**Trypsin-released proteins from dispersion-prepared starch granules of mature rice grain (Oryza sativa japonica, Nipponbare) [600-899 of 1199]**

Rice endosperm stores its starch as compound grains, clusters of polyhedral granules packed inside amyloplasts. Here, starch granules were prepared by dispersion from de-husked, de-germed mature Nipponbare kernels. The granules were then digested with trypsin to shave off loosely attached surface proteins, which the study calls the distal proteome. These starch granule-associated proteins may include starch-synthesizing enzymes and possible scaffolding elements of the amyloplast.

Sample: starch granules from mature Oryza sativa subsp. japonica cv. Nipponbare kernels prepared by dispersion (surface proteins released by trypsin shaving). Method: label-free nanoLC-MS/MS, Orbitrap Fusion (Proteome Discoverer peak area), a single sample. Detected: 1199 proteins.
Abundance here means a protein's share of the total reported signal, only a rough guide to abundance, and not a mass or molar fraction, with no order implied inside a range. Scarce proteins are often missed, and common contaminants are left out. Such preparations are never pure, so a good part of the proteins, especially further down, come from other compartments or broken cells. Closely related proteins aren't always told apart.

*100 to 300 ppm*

| gene | protein name |
| --- | --- |
| ADF3 | Actin-depolymerizing factor 3 |
| ADK-B | Adenylate kinase 4 |
| ARG1 | Arginase 1, mitochondrial |
| ASA1 | Anthranilate synthase alpha subunit 1, chloroplastic |
| BIP131 | Proton pump-interactor BIP131 |
| CAD1 | Probable cinnamyl alcohol dehydrogenase 1 |
| CARB | Carbamoyl phosphate synthase arginine-specific large chain, chloroplastic |
| CLPC2 | Chaperone protein ClpC2, chloroplastic |
| DJA8 | Chaperone protein dnaJ A8, chloroplastic |
| GSA | Glutamate-1-semialdehyde 2,1-aminomutase, chloroplastic |
| HSP23.2 | 23.2 kDa heat shock protein |
| KOB1 | Probable voltage-gated potassium channel subunit beta |
| LOC_Os11g06760 | DNA/RNA-binding protein Alba-like domain-containing protein |
| MDAR3 | Monodehydroascorbate reductase 3, cytosolic |
| MSRB5 | Peptide methionine sulfoxide reductase B5 |
| OEP24 | Outer envelope pore protein 24, chloroplastic |
| OJ1212_C10.13 | Eukaryotic translation initiation factor 3 subunit L |
| Os01g0120800 | Eukaryotic translation initiation factor 3 subunit A |
| Os01g0143800 | Os01g0143800 protein |
| Os01g0173100 | Os01g0173100 protein |
| Os01g0254000 | Os01g0254000 protein |
| Os01g0337900 | Dihydrolipoyl dehydrogenase |
| Os01g0550100 | Os01g0550100 protein |
| Os01g0655800 | Long-chain-fatty-acid--CoA ligase |
| Os01g0673600 | Os01g0673600 protein |
| Os01g0695100 | Os01g0695100 protein |
| Os01g0710000 | Histone-binding protein RBBP4-like N-terminal domain-containing protein |
| Os01g0728700 | Os01g0728700 protein |
| Os01g0729600 | Os01g0729600 protein |
| Os01g0821800 | Methionyl-tRNA synthetase-like protein |
| Os01g0840100 | 70 kDa heat shock protein |
| Os01g0889000 | Signal recognition particle subunit SRP72 |
| Os01g0919900 | Os01g0919900 protein |
| Os01g0938900 | NAC transcription factor |
| Os02g0175800 | Os02g0175800 protein |
| Os02g0180200 | Os02g0180200 protein |
| Os02g0198600 | Os02g0198600 protein |
| Os02g0199900 | 26S proteasome regulatory particle triple-A ATPase subunit4 |
| Os02g0205300 | 26S proteasome regulatory particle triple-A ATPase subunit6 |
| Os02g0287000 | Os02g0287000 protein |
| Os02g0319300 | GST C-terminal domain-containing protein |
| Os02g0506500 | Ubiquitin-like modifier-activating enzyme 5 |
| Os02g0564000 | Os02g0564000 protein |
| Os02g0653800 | Os02g0653800 protein |
| Os02g0709200 | Os02g0709200 protein |
| Os02g0710900 | Os02g0710900 protein |
| Os02g0730000 | Mitochondrial aldehyde dehydrogenase ALDH2a |
| Os02g0739600 | Pyruvate dehydrogenase E1 component subunit alpha-1, mitochondrial |
| Os02g0753800 | Annexin |
| Os02g0767700 | YbaK/aminoacyl-tRNA synthetase-associated domain-containing protein |
| Os02g0788400 | Eukaryotic translation initiation factor 3 subunit G |
| Os02g0817700 | 3-ketoacyl-CoA thiolase-like protein |
| Os03g0136900 | Aconitate hydratase |
| Os03g0219300 | Tubulin alpha chain |
| Os03g0267200 | 17.4 kDa heat shock protein |
| Os03g0333300 | Eukaryotic translation initiation factor 2 beta subunit, putative, expressed |
| Os03g0619400 | Os03g0619400 protein |
| Os03g0713400 | NADH-ubiquinone oxidoreductase 75 kDa subunit, mitochondrial, putative, expressed |
| Os03g0735300 | Expressed protein |
| Os03g0743900 | Bifunctional 3'-phosphoadenosine 5'-phosphosulfate synthethase, putative, expressed |
| Os03g0776000 | Glucose-6-phosphate isomerase, cytosolic A |
| Os03g0787300 | DnaJ protein, putative, expressed |
| Os03g0801600 | Os03g0801600 protein |
| Os03g0844100 | Os03g0844100 protein |
| Os03g0851300 | Os03g0851300 protein |
| Os04g0266900 | OSJNBa0072D08.7 protein |
| Os04g0390000 | Os04g0390000 protein |
| Os04g0470100 | OSJNBa0089K21.1 protein |
| Os04g0551800 | OSJNBa0010H02.6 protein |
| Os04g0592400 | OSJNBa0009P12.17 protein |
| Os04g0601700 | V-type proton ATPase subunit G |
| Os04g0661300 | OSJNBa0015K02.19 protein |
| Os04g0685300 | OSJNBa0088H09.15 protein |
| Os04g0687100 | OSJNBa0070M12.12 protein |
| Os05g0103100 | Os05g0103100 protein |
| Os05g0108800 | Cytochrome b5 protein |
| Os05g0147400 | Chaperonin protein |
| Os05g0150900 | Os05g0150900 protein |
| Os05g0331550 | Os05g0331532 protein |
| Os05g0501700 | Os05g0501700 protein |
| Os05g0558400 | Branched-chain-amino-acid aminotransferase |
| Os06g0177100 | Proteasome subunit alpha type-4-3 |
| Os06g0220600 | Os06g0220600 protein |
| Os06g0221200 | Annexin |
| Os06g0602600 | Os06g0602600 protein |
| Os06g0687700 | Putative t-complex protein 1 theta chain |
| Os07g0420700 | Os07g0420700 protein |
| Os07g0496000 | GTP-binding protein Rab6 |
| Os07g0608500 | Os07g0608500 protein |
| Os07g0622100 | 40S ribosomal protein S6 |
| Os07g0669100 | Xylose isomerase |
| Os08g0158500 | Os08g0158500 protein |
| Os08g0224900 | Os08g0225000 protein |
| Os08g0314800 | Polyadenylate-binding protein |
| Os08g0425800 | Os08g0425800 protein |
| Os08g0538000 | Os08g0538000 protein |
| Os09g0258600 | Os09g0258600 protein |
| Os09g0422000 | Os09g0422000 protein |
| Os09g0533200 | Os09g0533200 protein |
| Os10g0457600 | 3-ketoacyl-CoA thiolase 2, peroxisomal, putative, expressed |
| Os10g0564300 | 60S ribosomal protein L27 |
| Os11g0140600 | EF hand family protein, expressed |
| Os11g0151800 | Purple acid phosphatase |
| Os11g0174000 | Coatomer subunit beta-1 |
| Os11g0599500 | DEAD-box ATP-dependent RNA helicase 52C |
| Os11g0629200 | Os11g0629200 protein |
| Os11g0707800 | Mitochondrial carrier protein, expressed |
| Os12g0103300 | Protein transport protein Sec61 subunit beta |
| Os12g0145700 | Pyruvate kinase 2, cytosolic |
| Os12g0151000 | Purple acid phosphatase |
| Os12g0204500 | Os12g0204500 protein |
| Os12g0236500 | Aspartyl aminopeptidase, putative, expressed |
| OsJ_01342 | Peptidyl-prolyl cis-trans isomerase |
| OsJ_02684 | non-specific protein-tyrosine kinase |
| OsJ_07499 | GrpE protein homolog |
| OsJ_09473 | RNA helicase |
| OsJ_10702 | Endoglucanase |
| OsJ_11211 | Translation elongation factor EF1B beta/delta subunit guanine nucleotide exchange domain-containing protein |
| OsJ_11874 | ornithine aminotransferase |
| OsJ_11892 | Uncharacterized protein |
| OsJ_12490 | CBS domain-containing protein |
| OsJ_12564 | Cysteine synthase |
| OsJ_14590 | Uncharacterized protein |
| OsJ_14634 | Uncharacterized protein |
| OsJ_16505 | MPN domain-containing protein |
| OsJ_17207 | Dihydrolipoyl dehydrogenase |
| OsJ_20061 | Acid phosphatase |
| OsJ_21740 | Vacuolar proton pump subunit B |
| OsJ_24806 | Insulin degrading enzyme |
| OsJ_25062 | Pectinesterase |
| OsJ_25107 | Large ribosomal subunit protein uL15/eL18 domain-containing protein |
| OsJ_26502 | W2 domain-containing protein |
| OsJ_27692 | 14-3-3 domain-containing protein |
| OsJ_29767 | Phosphofructokinase domain-containing protein |
| OsJ_32327 | Uncharacterized protein |
| OsJ_35924 | HECT-type E3 ubiquitin transferase |
| OsJ_36387 | Tryptophan--tRNA ligase, cytoplasmic |
| P0431A03.28 | Malate dehydrogenase |
| P0474F11.21 | Putative 60S ribosomal protein L28 |
| P0492F05.25 | Reticulon-like protein |
| P58A | DnaJ protein P58IPK homolog A |
| PBD1 | Proteasome subunit beta type-2 |
| PBF1 | Proteasome subunit beta type-1 |
| PL10A | DEAD-box ATP-dependent RNA helicase 37 |
| PP2A4 | Serine/threonine-protein phosphatase PP2A-4 catalytic subunit |
| RAB21 | Water stress-inducible protein Rab21 |
| RPL5B | Large ribosomal subunit protein uL18y |
| RPN7 | 26S proteasome non-ATPase regulatory subunit 6 |
| RPT1A | 26S proteasome regulatory subunit 7A |
| SGT1 | Protein SGT1 homolog |
| SKP20 | SKP1-like protein 20 |
| SODCP | Superoxide dismutase [Cu-Zn], chloroplastic |
| SPDSYN1 | Spermidine synthase 1 |
| TPP2 | Tripeptidyl-peptidase 2 |
| UGD5 | UDP-glucose 6-dehydrogenase 5 |
| UGE-1 | UDP-glucose 4-epimerase 1 |
| UMPS1 | Uridine 5'-monophosphate synthase |

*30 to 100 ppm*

| symbol | protein name |
| --- | --- |
| AIP1 | DEAD-box ATP-dependent RNA helicase 56 |
| APX1 | L-ascorbate peroxidase 1, cytosolic |
| CHLI | Magnesium-chelatase subunit ChlI, chloroplastic |
| CML7 | Probable calcium-binding protein CML7 |
| COPE1 | Coatomer subunit epsilon-1 |
| CPK1 | Calcium-dependent protein kinase 1 |
| DAPF | Diaminopimelate epimerase, chloroplastic |
| DCD1 | D-cysteine desulfhydrase 1, mitochondrial |
| GEP | Probable glutamyl endopeptidase, chloroplastic |
| GME-1 | GDP-mannose 3,5-epimerase 1 |
| ILL1 | IAA-amino acid hydrolase ILR1-like 1 |
| LKHA4 | Leucine aminopeptidase |
| LOC_Os03g13390 | NADH-dependent oxidoreductase 1, putative, expressed |
| NSHB2 | Anaerobic nitrite reductase NSHB2 |
| OJ1119_B04.29 | Putative 40S ribosomal protein S2 |
| OJ1734_E02.41 | Putative ATPase |
| OJ1790_D02.29-1 | Os08g0342400 protein |
| Os01g0125800 | Os01g0125800 protein |
| Os01g0177200 | Ubiquitin carboxyl-terminal hydrolase |
| Os01g0276200 | Os01g0276200 protein |
| Os01g0505400 | 2-hydroxyacyl-CoA lyase |
| Os01g0611000 | Os01g0611000 protein |
| Os01g0615300 | Os01g0615300 protein |
| Os01g0681900 | Glutamate synthase 1 [NADH], chloroplastic |
| Os01g0707300 | Os01g0707300 protein |
| Os01g0814900 | NADH-cytochrome b5 reductase |
| Os01g0849600 | Os01g0849600 protein |
| Os01g0969100 | UDP-D-apiose/UDP-D-xylose synthase |
| Os01g0971500 | Os01g0971500 protein |
| Os02g0100300 | Os02g0100300 protein |
| Os02g0244700 | Os02g0244700 protein |
| Os02g0556100 | Dehydrogenase-like protein |
| Os02g0588500 | Os02g0588500 protein |
| Os02g0664000 | Glutathione peroxidase |
| Os02g0774300 | Os02g0774300 protein |
| Os02g0781400 | Os02g0781400 protein |
| Os02g0805200 | Proliferating cell nuclear antigen |
| Os02g0805600 | Os02g0805600 protein |
| Os02g0816800 | Os02g0816800 protein |
| Os03g0143400 | Chaperonin CPN60-1, mitochondrial, putative, expressed |
| Os03g0199100 | UPF0496 protein 1 |
| Os03g0214600 | Os03g0214600 protein |
| Os03g0276500 | 70 kDa heat shock protein |
| Os03g0278000 | Os03g0278000 protein |
| Os03g0292800 | Os03g0292800 protein |
| Os03g0331600 | Expressed protein |
| Os03g0711500 | Coatomer subunit alpha-2 |
| Os03g0799000 | Histone-like protein |
| Os03g0821100 | Heat shock cognate 70 kDa protein 2, putative, expressed |
| Os04g0117800 | Os04g0117800 protein |
| Os04g0254000 | Os04g0254000 protein |
| Os04g0390700 | OSJNBa0055C08.3 protein |
| Os04g0409900 | OSJNBa0042I15.24 protein |
| Os04g0504800 | Polyadenylate-binding protein |
| Os04g0610600 | OSJNBa0085I10.12 protein |
| Os04g0671700 | OSJNBb0004A17.4 protein |
| Os04g0674400 | Anamorsin homolog 1 |
| Os04g0679400 | Os04g0679400 protein |
| OS05G0328901 | Os05g0328901 protein |
| Os05g0371200 | Os05g0371200 protein |
| Os05g0460000 | Os05g0460000 protein |
| Os05g0468800 | Os05g0468800 protein |
| Os05g0486700 | Os05g0486700 protein |
| Os05g0503300 | Os05g0503300 protein |
| Os05g0536400 | Os05g0536400 protein |
| Os05g0542500 | LEA protein |
| Os05g0548100 | Os05g0548100 protein |
| Os05g0593200 | Os05g0593200 protein |
| Os06g0103500 | Acyl-coenzyme A oxidase |
| Os06g0143900 | Coatomer subunit beta'-1 |
| Os06g0178900 | Os06g0178900 protein |
| Os06g0341300 | Os06g0341300 protein |
| Os07g0124500 | Eukaryotic translation initiation factor 3 subunit C |
| Os07g0162400 | Os07g0162400 protein |
| Os07g0181000 | Pyruvate kinase |
| Os07g0222300 | Eukaryotic translation initiation factor 3 subunit E |
| Os07g0239400 | Os07g0239400 protein |
| Os07g0240300 | Chloroplast lumen common protein family-like protein |
| Os07g0548900 | Os07g0548900 protein |
| Os07g0586200 | Os07g0586200 protein |
| Os07g0695800 | Os07g0695800 protein |
| Os08g0127600 | Os08g0127600 protein |
| Os08g0135900 | Tryptophan synthase |
| Os08g0230200 | Os08g0230200 protein |
| Os08g0290700 | Os08g0290700 protein |
| Os08g0295300 | Os08g0295300 protein |
| Os08g0550100 | Os08g0550100 protein |
| Os09g0378300 | Os09g0378300 protein |
| Os09g0529100 | Probable 6-phosphogluconolactonase 4, chloroplastic |
| Os10g0369000 | Glutamyl-tRNA synthetase family protein, expressed |
| Os10g0498200 | Epoxide hydrolase, putative, expressed |
| Os11g0525600 | Alpha-mannosidase |
| Os11g0605500 | Acyl-coenzyme A oxidase |
| Os12g0125400 | Homoserine dehydrogenase |
| Os12g0183300 | Uncharacterized protein |
| Os12g0225200 | Os12g0225200 protein |
| Os12g0406200 | 40S ribosomal protein S3a |
| Os12g0489100 | Ubiquitin-specific protease 12, putative, expressed |
| OSJNBa0018K15.3 | 40S ribosomal protein S26 |
| OSJNBa0050N08.23 | Putative phenylalanyl-tRNA synthetase alpha chain |
| OSJNBa0063C18.19 | OSJNBa0033G05.5 protein |
| OSJNBa0068L06.12 | Eukaryotic translation initiation factor 3 subunit M |
| OSJNBb0032K15.14 | Ketol-acid reductoisomerase |
| OSJNBb0033N16.4 | Atypical receptor-like kinase MARK, putative, expressed |
| OSJNBb0035N21.12 | BED-type domain-containing protein |
| OSJNBb0060J21.31 | 25.3 kDa vesicle transport protein, putative, expressed |
| OsJ_00159 | Fructose-bisphosphate aldolase |
| OsJ_02617 | Uncharacterized protein |
| OsJ_03583 | Uncharacterized protein |
| OsJ_06612 | Cupin type-1 domain-containing protein |
| OsJ_06971 | SAM domain-containing protein |
| OsJ_09122 | Nascent polypeptide-associated complex subunit beta |
| OsJ_10175 | phosphoenolpyruvate carboxykinase (ATP) |
| OsJ_10316 | Uncharacterized protein |
| OsJ_10899 | HP domain-containing protein |
| OsJ_12383 | TOG domain-containing protein |
| OsJ_17144 | Uncharacterized protein |
| OsJ_18779 | Delta-1-pyrroline-5-carboxylate synthase |
| OsJ_20187 | Esterase |
| OsJ_21732 | RRM domain-containing protein |
| OsJ_21830 | Uncharacterized protein |
| OsJ_22145 | isoleucine--tRNA ligase |
| OsJ_22825 | Uncharacterized protein |
| OsJ_24083 | phosphoglucomutase (alpha-D-glucose-1,6-bisphosphate-dependent) |
| OsJ_24930 | eRF1/Pelota-like N-terminal domain-containing protein |
| OsJ_26917 | Eukaryotic translation initiation factor 3 subunit D |
| OsJ_27610 | Glutamate decarboxylase |
| OsJ_27736 | Histidine kinase/HSP90-like ATPase domain-containing protein |
| OsJ_27929 | UVR domain-containing protein |
| OsJ_34549 | RRM domain-containing protein |
| OsJ_36349 | shikimate dehydrogenase (NADP(+)) |
| OSL2 | Gamma-aminobutyrate transaminase 1, mitochondrial |
| P0644B06.3-1 | Calmodulin-binding protein-like |
| PAG1 | Proteasome subunit alpha type-3 |
| PRXIIF | Peroxiredoxin-2F, mitochondrial |
| Q53K24 | Adenylyl cyclase-associated protein |
| RPN2 | Dolichyl-diphosphooligosaccharide--protein glycosyltransferase subunit 2 |
| RPS26 | Small ribosomal subunit protein eS26 |
| SYP132 | Syntaxin-132 |
| TIF3K1 | Eukaryotic translation initiation factor 3 subunit K |
| TIP3-2 | Probable aquaporin TIP3-2 |
| TOM20 | Probable mitochondrial import receptor subunit TOM20 |
| YCHF1 | Obg-like ATPase 1 |